Title: R12E2.11, Orotate phosphoribosyltransferase in Caenorhabditis elegans

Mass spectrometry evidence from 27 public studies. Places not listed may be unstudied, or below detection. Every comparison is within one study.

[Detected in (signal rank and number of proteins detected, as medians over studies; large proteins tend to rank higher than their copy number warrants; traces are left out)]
whole animal	rank 660 of 4700 (4 studies, 370 to 3000)
young adult	rank 880 of 4900 (3 studies, 480 to 2500)
larva	rank 730 of 3300 (1 study)
L4 larva	rank 1000 of 3800 (2 studies, 910 to 1100)
whole body	rank 1500 of 5100 (7 studies, 600 to 3400)
dauer larva	rank 1300 of 3100 (1 study)
embryo	rank 1100 of 1900 (1 study)
gonad	rank 1300 of 2500 (1 study)
adult worm	rank 1200 of 2100 (1 study)
intestine	rank 1300 of 2100 (1 study)
whole organism	rank 1900 of 4100 (6 studies, 1100 to 3400)

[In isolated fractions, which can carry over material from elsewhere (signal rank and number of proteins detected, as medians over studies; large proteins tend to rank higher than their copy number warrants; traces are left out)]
L4 larva, mitochondria	rank 1400 of 5900 (1 study)

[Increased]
whole daf-2(e1370) mutant Caenorhabditis elegans larvae | L3 larvae (exiting dauer) vs dauer larvae | 3.6x (n=3)

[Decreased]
insoluble protein aggregates from Caenorhabditis elegans | day 6 vs day 0, wild type | quantified only in wt D0 (n=3)
whole Caenorhabditis elegans worms | ufd-3 mutant vs wild type | 3x (n=3)
whole adult C. elegans worms | day 15 vs day 1 of adulthood, wild type | 1.6x (n=4)
whole adult Caenorhabditis elegans worms fed E. coli HT115 | adult day 12 vs adult day 2, both control RNAi | 1.7x (n=5)

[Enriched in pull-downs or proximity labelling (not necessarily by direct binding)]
streptavidin pull-downs from young adult Caenorhabditis elegans with transgenes expressed in body wall muscle | UNC-45-miniTurbo proximity labelling vs UNC-45-FLAG negative control | quantified only in UNC-45 miniTurbo (n=5)
streptavidin pull-downs from young adult Caenorhabditis elegans with transgenes expressed in body wall muscle | UNC-45-miniTurbo proximity labelling vs muscle cytosolic TurboID | quantified only in UNC-45 miniTurbo (n=5)